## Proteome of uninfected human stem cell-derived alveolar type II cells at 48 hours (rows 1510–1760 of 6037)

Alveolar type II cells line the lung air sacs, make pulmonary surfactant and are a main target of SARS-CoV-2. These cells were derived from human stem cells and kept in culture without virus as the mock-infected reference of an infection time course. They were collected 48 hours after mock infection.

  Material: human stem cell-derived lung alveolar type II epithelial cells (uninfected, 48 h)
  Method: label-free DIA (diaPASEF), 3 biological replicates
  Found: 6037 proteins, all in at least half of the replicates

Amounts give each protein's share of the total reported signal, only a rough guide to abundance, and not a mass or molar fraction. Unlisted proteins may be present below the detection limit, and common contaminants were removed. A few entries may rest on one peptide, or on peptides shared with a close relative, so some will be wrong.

  Zinc finger protein ubi-d4 (DPF2); 93 ppm
  Vitamin K epoxide reductase complex subunit 1-like protein 1 (VKORC1L1); 93 ppm
  Guanine nucleotide-binding protein subunit alpha-13 (GNA13); 93 ppm
  Microtubule-associated protein 1B (MAP1B); 92 ppm
  Mitotic checkpoint protein BUB3 (BUB3); 92 ppm
  ADP-ribosylation factor 5 (ARF5); 92 ppm
  Occludin (OCLN); 92 ppm
  Myb-binding protein 1A (MYBBP1A); 92 ppm
  D-dopachrome decarboxylase (DDT); 92 ppm
  Coronin-1B (CORO1B); 92 ppm
  Rho GTPase-activating protein 1 (ARHGAP1); 92 ppm
  U8 snoRNA-decapping enzyme (NUDT16); 92 ppm
  Eukaryotic translation initiation factor 3 subunit J (EIF3J); 92 ppm
  Eukaryotic translation initiation factor 3 subunit H (EIF3H); 92 ppm
  Nesprin-1 (SYNE1); 92 ppm
  NADH dehydrogenase [ubiquinone] 1 beta subcomplex subunit 5, mitochondrial (NDUFB5); 92 ppm
  Aspartate--tRNA ligase, mitochondrial (DARS2); 92 ppm
  Nucleoporin Nup43 (NUP43); 92 ppm
  Vacuolar ATPase assembly protein VMA12 (VMA12); 92 ppm
  Peroxiredoxin-like 2A (PRXL2A); 92 ppm
  Cancer-related nucleoside-triphosphatase (NTPCR); 92 ppm
  SWI/SNF-related matrix-associated actin-dependent regulator of chromatin subfamily D member 2 (SMARCD2); 92 ppm
  ATP-dependent RNA helicase DHX30 (DHX30); 92 ppm
  Dynein axonemal heavy chain 5 (DNAH5); 91 ppm
  RNA cytosine C(5)-methyltransferase NSUN2 (NSUN2); 91 ppm
  Inner nuclear membrane protein Man1 (LEMD3); 91 ppm
  Serine/threonine-protein kinase OSR1 (OXSR1); 91 ppm
  Electrogenic aspartate/glutamate antiporter SLC25A12, mitochondrial (SLC25A12); 91 ppm
  T-complex protein 1 subunit alpha (TCP1); 91 ppm
  Cation-dependent mannose-6-phosphate receptor (M6PR); 91 ppm
  Protein Red (IK); 91 ppm
  Trafficking protein particle complex subunit 3 (TRAPPC3); 91 ppm
  Nucleoporin p54 (NUP54); 91 ppm
  Vacuolar protein sorting-associated protein 26A (VPS26A); 91 ppm
  Large ribosomal subunit protein mL62 (MRPL58); 91 ppm
  Protein BUD31 homolog (BUD31); 91 ppm
  KRR1 small subunit processome component homolog (KRR1); 91 ppm
  Eukaryotic translation initiation factor 5 (EIF5); 90 ppm
  Sialidase-1 (NEU1); 90 ppm
  Chloride intracellular channel protein 4 (CLIC4); 90 ppm
  Proliferating cell nuclear antigen (PCNA); 90 ppm
  Protein O-mannosyl-transferase TMTC3 (TMTC3); 90 ppm
  Transmembrane emp24 domain-containing protein 1 (TMED1); 90 ppm
  Lysosomal acid lipase/cholesteryl ester hydrolase (LIPA); 90 ppm
  Nuclear autoantigenic sperm protein (NASP); 90 ppm
  S-methyl-5'-thioadenosine phosphorylase (MTAP); 90 ppm
  Multifunctional protein CAD (CAD); 90 ppm
  Large ribosomal subunit protein mL52 (MRPL52); 90 ppm
  C-terminal-binding protein 1 (CTBP1); 90 ppm
  Acyl-protein thioesterase 2 (LYPLA2); 90 ppm
  CDGSH iron-sulfur domain-containing protein 1 (CISD1); 90 ppm
  Protein CREG1 (CREG1); 90 ppm
  Spermidine synthase (SRM); 90 ppm
  Ornithine aminotransferase, mitochondrial (OAT); 90 ppm
  Nucleosome assembly protein 1-like 1 (NAP1L1); 90 ppm
  GPI-anchor transamidase component GPAA1 (GPAA1); 90 ppm
  Epididymis-specific alpha-mannosidase (MAN2B2); 90 ppm
  MAGUK p55 subfamily member 7 (MPP7); 90 ppm
  Procollagen-lysine,2-oxoglutarate 5-dioxygenase 1 (PLOD1); 89 ppm
  SLC35A4 upstream open reading frame protein (SLC35A4); 89 ppm
  DNA-directed RNA polymerases I, II, and III subunit RPABC1 (POLR2E); 89 ppm
  RNA-binding protein 3 (RBM3); 89 ppm
  U3 small nucleolar RNA-associated protein 18 homolog (UTP18); 89 ppm
  Dolichyl-diphosphooligosaccharide--protein glycosyltransferase subunit MAGT1 (MAGT1); 89 ppm
  Aldehyde dehydrogenase family 3 member A2 (ALDH3A2); 89 ppm
  Lipid scramblase CLPTM1L (CLPTM1L); 89 ppm
  Heat shock 70 kDa protein 4L (HSPA4L); 89 ppm
  Protein phosphatase 1B (PPM1B); 89 ppm
  MYG1 exonuclease (MYG1); 89 ppm
  Ribosomal protein uL24-like (RPL26L1); 88 ppm
  Large ribosomal subunit protein bL19m (MRPL19); 88 ppm
  Peptidyl-prolyl cis-trans isomerase FKBP11 (FKBP11); 88 ppm
  Protein DEK (DEK); 88 ppm
  Probable ATP-dependent RNA helicase DDX56 (DDX56); 88 ppm
  3-beta-hydroxysteroid-Delta(8),Delta(7)-isomerase (EBP); 88 ppm
  FAD synthase (FLAD1); 88 ppm
  Peroxisomal acyl-coenzyme A oxidase 2 (ACOX2); 88 ppm
  Thioredoxin, mitochondrial (TXN2); 88 ppm
  Phenylalanine--tRNA ligase beta subunit (FARSB); 88 ppm
  Glutathione synthetase (GSS); 87 ppm
  Mitochondrial Rho GTPase 2 (RHOT2); 87 ppm
  Phosphomevalonate kinase (PMVK); 87 ppm
  RNA-binding protein FXR2 (FXR2); 87 ppm
  Immunoglobulin superfamily member 3 (IGSF3); 87 ppm
  Cofilin-2 (CFL2); 87 ppm
  Polymerase delta-interacting protein 2 (POLDIP2); 87 ppm
  Large ribosomal subunit protein uL29 (RPL35); 87 ppm
  Cadherin EGF LAG seven-pass G-type receptor 1 (CELSR1); 87 ppm
  Kinesin light chain 1 (KLC1); 86 ppm
  Histone deacetylase 7 (HDAC7); 86 ppm
  Tubulin-folding cofactor B (TBCB); 86 ppm
  Cadherin-2 (CDH2); 86 ppm
  E3 ubiquitin/ISG15 ligase TRIM25 (TRIM25); 86 ppm
  Ras-related protein Rab-6D (RAB6D); 86 ppm
  Ras-related protein Rab-21 (RAB21); 86 ppm
  Mitochondrial import receptor subunit TOM5 homolog (TOMM5); 86 ppm
  High mobility group protein B2 (HMGB2); 86 ppm
  FERM, ARHGEF and pleckstrin domain-containing protein 1 (FARP1); 86 ppm
  Alpha-galactosidase A (GLA); 86 ppm
  Nectin-2 (NECTIN2); 86 ppm
  Prolyl 3-hydroxylase 1 (P3H1); 86 ppm
  Serrate RNA effector molecule homolog (SRRT); 86 ppm
  Protein FAM162A (FAM162A); 86 ppm
  Casein kinase II subunit beta (CSNK2B); 86 ppm
  General vesicular transport factor p115 (USO1); 85 ppm
  Phosphoglucomutase-1 (PGM1); 85 ppm
  Type 2 phosphatidylinositol 4,5-bisphosphate 4-phosphatase (PIP4P2); 85 ppm
  Probable ATP-dependent RNA helicase DDX23 (DDX23); 85 ppm
  Double-stranded RNA-binding protein Staufen homolog 1 (STAU1); 85 ppm
  Secretory carrier-associated membrane protein 2 (SCAMP2); 85 ppm
  Dystonin (DST); 85 ppm
  Alkyldihydroxyacetonephosphate synthase, peroxisomal (AGPS); 85 ppm
  Microfibrillar-associated protein 1 (MFAP1); 85 ppm
  Proteasome adapter and scaffold protein ECM29 (ECPAS); 85 ppm
  CD2 antigen cytoplasmic tail-binding protein 2 (CD2BP2); 85 ppm
  V-type proton ATPase subunit H (ATP6V1H); 85 ppm
  NudC domain-containing protein 2 (NUDCD2); 85 ppm
  Malonyl-CoA-acyl carrier protein transacylase, mitochondrial (MCAT); 85 ppm
  Protein RRP5 homolog (PDCD11); 85 ppm
  cAMP-dependent protein kinase type I-alpha regulatory subunit (PRKAR1A); 85 ppm
  Caspase-3 (CASP3); 85 ppm
  MICOS complex subunit MIC27 (APOOL); 85 ppm
  Neuroplastin (NPTN); 84 ppm
  Small ribosomal subunit protein uS9m (MRPS9); 84 ppm
  Nephronectin (NPNT); 84 ppm
  Triple QxxK/R motif-containing protein (TRIQK); 84 ppm
  [Pyruvate dehydrogenase [acetyl-transferring]]-phosphatase 1, mitochondrial (PDP1); 84 ppm
  3'(2'),5'-bisphosphate nucleotidase 1 (BPNT1); 84 ppm
  BPTF-associated chromatin complex component 1 (BACC1); 84 ppm
  WD repeat-containing protein 18 (WDR18); 84 ppm
  Cleavage and polyadenylation specificity factor subunit 7 (CPSF7); 84 ppm
  Mitochondrial import inner membrane translocase subunit TIM16 (PAM16); 84 ppm
  Thyroid receptor-interacting protein 6 (TRIP6); 84 ppm
  Eukaryotic translation initiation factor 2 subunit 3 (EIF2S3); 84 ppm
  Mitochondrial carrier homolog 1 (MTCH1); 84 ppm
  Clathrin light chain A (CLTA); 84 ppm
  Nucleotide exchange factor SIL1 (SIL1); 84 ppm
  Guanine nucleotide exchange factor MSS4 (RABIF); 84 ppm
  Chitobiosyldiphosphodolichol beta-mannosyltransferase (ALG1); 84 ppm
  Translational activator of cytochrome c oxidase 1 (TACO1); 84 ppm
  E3 ubiquitin-protein ligase NEDD4-like (NEDD4L); 84 ppm
  Ribonucleoprotein PTB-binding 1 (RAVER1); 84 ppm
  Sorting and assembly machinery component 50 homolog (SAMM50); 84 ppm
  TP53-binding protein 1 (TP53BP1); 84 ppm
  Syntaxin-binding protein 2 (STXBP2); 83 ppm
  Delta(24)-sterol reductase (DHCR24); 83 ppm
  Y-box-binding protein 3 (YBX3); 83 ppm
  Shootin-1 (SHTN1); 83 ppm
  Transmembrane protein 106B (TMEM106B); 83 ppm
  Putative RNA-binding protein Luc7-like 1 (LUC7L); 83 ppm
  Syntaxin-4 (STX4); 83 ppm
  Myristoylated alanine-rich C-kinase substrate (MARCKS); 83 ppm
  Nuclease EXOG, mitochondrial (EXOG); 83 ppm
  ATP-binding cassette sub-family F member 1 (ABCF1); 83 ppm
  Ubiquinone biosynthesis protein COQ9, mitochondrial (COQ9); 83 ppm
  Fascin (FSCN1); 83 ppm
  Eukaryotic translation initiation factor 3 subunit L (EIF3L); 83 ppm
  Large ribosomal subunit protein eL32 (RPL32); 82 ppm
  Serine protease HTRA2, mitochondrial (HTRA2); 82 ppm
  NADP-dependent malic enzyme (ME1); 82 ppm
  Small COPII coat GTPase SAR1A (SAR1A); 82 ppm
  Peptidyl-prolyl cis-trans isomerase C (PPIC); 82 ppm
  Metastasis-associated protein MTA2 (MTA2); 82 ppm
  Deoxynucleoside triphosphate triphosphohydrolase SAMHD1 (SAMHD1); 82 ppm
  Cytochrome b-c1 complex subunit 9 (UQCR10); 82 ppm
  U6 snRNA-associated Sm-like protein LSm6 (LSM6); 82 ppm
  Ubiquinol-cytochrome-c reductase complex assembly factor 3 (UQCC3); 82 ppm
  Lactoylglutathione lyase (GLO1); 82 ppm
  Mediator of RNA polymerase II transcription subunit 20 (MED20); 82 ppm
  Transport and Golgi organization protein 1 homolog (MIA3); 82 ppm
  EH domain-containing protein 3 (EHD3); 82 ppm
  Prostaglandin F2 receptor negative regulator (PTGFRN); 82 ppm
  Calpastatin (CAST); 82 ppm
  C-Jun-amino-terminal kinase-interacting protein 4 (SPAG9); 82 ppm
  Phosphatidylinositol 3,4,5-trisphosphate 3-phosphatase and dual-specificity protein phosphatase PTEN (PTEN); 82 ppm
  Plastin-1 (PLS1); 82 ppm
  Vesicle-associated membrane protein 2 (VAMP2); 82 ppm
  Ras-related protein Rap-2b (RAP2B); 82 ppm
  AF4/FMR2 family member 2 (AFF2); 82 ppm
  Cytochrome c oxidase assembly factor 4 homolog, mitochondrial (COA4); 81 ppm
  Cytokine-like nuclear factor N-PAC (GLYR1); 81 ppm
  Phosphatidylinositol-3-phosphatase SAC1 (SACM1L); 81 ppm
  U4/U6 small nuclear ribonucleoprotein Prp4 (PRPF4); 81 ppm
  28 kDa heat- and acid-stable phosphoprotein (PDAP1); 81 ppm
  Protein dpy-30 homolog (DPY30); 81 ppm
  Syntaxin-3 (STX3); 81 ppm
  WD repeat-containing protein 17 (WDR17); 81 ppm
  Neutral cholesterol ester hydrolase 1 (NCEH1); 81 ppm
  Protein disulfide isomerase CRELD1 (CRELD1); 81 ppm
  ADP-ribosylation factor GTPase-activating protein 1 (ARFGAP1); 81 ppm
  Protein HID1 (HID1); 81 ppm
  Large ribosomal subunit protein uL24 (RPL26); 81 ppm
  DENN domain-containing protein 2A (DENND2A); 80 ppm
  Endoribonuclease LACTB2 (LACTB2); 80 ppm
  Dihydroorotate dehydrogenase (quinone), mitochondrial (DHODH); 80 ppm
  Putative uncharacterized protein LOC400499 (Q6ZTK2); 80 ppm
  Diphosphomevalonate decarboxylase (MVD); 80 ppm
  E3 ubiquitin-protein ligase RNF13 (RNF13); 80 ppm
  6-phosphofructo-2-kinase/fructose-2,6-bisphosphatase 2 (PFKFB2); 80 ppm
  Peptidyl-prolyl cis-trans isomerase D (PPID); 80 ppm
  Nascent polypeptide-associated complex subunit alpha, muscle-specific form (NACA); 80 ppm
  Golgin subfamily B member 1 (GOLGB1); 80 ppm
  Guanine nucleotide-binding protein subunit alpha-11 (GNA11); 80 ppm
  Small ribosomal subunit protein bS1m (MRPS28); 80 ppm
  Natural resistance-associated macrophage protein 2 (SLC11A2); 80 ppm
  Ras-related protein Rab-25 (RAB25); 80 ppm
  Mitochondrial import inner membrane translocase subunit Tim23 (TIMM23); 80 ppm
  Retinol dehydrogenase 13 (RDH13); 80 ppm
  Homeobox protein Nkx-2.1 (NKX2-1); 80 ppm
  Zinc finger protein 512 (ZNF512); 80 ppm
  FRAS1-related extracellular matrix protein 2 (FREM2); 80 ppm
  Ras-related C3 botulinum toxin substrate 2 (RAC2); 80 ppm
  Ubiquitin carboxyl-terminal hydrolase isozyme L5 (UCHL5); 80 ppm
  Cyclin-dependent kinase inhibitor 2A (CDKN2A); 79 ppm
  Sodium-dependent phosphate transport protein 2B (SLC34A2); 79 ppm
  Dyslexia-associated protein KIAA0319-like protein (KIAA0319L); 79 ppm
  Aldehyde dehydrogenase family 16 member A1 (ALDH16A1); 79 ppm
  Heat shock protein 105 kDa (HSPH1); 79 ppm
  Normal mucosa of esophagus-specific gene 1 protein (NMES1); 79 ppm
  Actin-related protein 10 (ACTR10); 79 ppm
  Calcium/calmodulin-dependent protein kinase type II subunit beta (CAMK2B); 79 ppm
  Neutral amino acid transporter B(0) (SLC1A5); 79 ppm
  Dynamin-2 (DNM2); 79 ppm
  Regulator of microtubule dynamics protein 3 (RMDN3); 79 ppm
  Oligosaccharyltransferase complex subunit OSTC (OSTC); 79 ppm
  Synaptosomal-associated protein 29 (SNAP29); 79 ppm
  Enolase-phosphatase E1 (ENOPH1); 79 ppm
  Arfaptin-1 (ARFIP1); 79 ppm
  Actin-related protein 2/3 complex subunit 4 (ARPC4); 79 ppm
  Developmentally-regulated GTP-binding protein 1 (DRG1); 79 ppm
  Caveolin-1 (CAV1); 79 ppm
  GTPase NRas (NRAS); 78 ppm
  Prefoldin subunit 6 (PFDN6); 78 ppm
  Proteasome activator complex subunit 3 (PSME3); 78 ppm
  Protein PIGBOS1 (PIGBOS1); 78 ppm
  Maleylacetoacetate isomerase (GSTZ1); 78 ppm
  Probable U3 small nucleolar RNA-associated protein 11 (UTP11); 78 ppm, seen in 2 of 3
  Protein KRI1 homolog (KRI1); 78 ppm
  Myotrophin (MTPN); 78 ppm
  RUN and FYVE domain-containing protein 1 (RUFY1); 78 ppm
  Leucine--tRNA ligase, mitochondrial (LARS2); 78 ppm
  [F-actin]-monooxygenase MICAL1 (MICAL1); 78 ppm
  Kinectin (KTN1); 78 ppm
  Delta(14)-sterol reductase LBR (LBR); 78 ppm
  Acetyl-CoA carboxylase 1 (ACACA); 78 ppm
  Periodic tryptophan protein 1 homolog (PWP1); 77 ppm
  Protein cholesin (CHLSN); 77 ppm
  PAT complex subunit CCDC47 (CCDC47); 77 ppm
  Prostasin (PRSS8); 77 ppm
  Transcription elongation factor A protein 1 (TCEA1); 77 ppm
  Peptidyl-prolyl cis-trans isomerase-like 1 (PPIL1); 77 ppm